Purkinje cell protein 4 (PCP4) in Sus scrofa

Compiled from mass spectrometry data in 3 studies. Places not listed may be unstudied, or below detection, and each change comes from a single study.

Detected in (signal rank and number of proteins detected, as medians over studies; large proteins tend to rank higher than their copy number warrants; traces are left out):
  heart left ventricle  #190 of 2400 (2 studies, 110 to 280)
  caudate nucleus  #420 of 5100 (1 study)
  cerebral cortex  #710 of 4600 (1 study)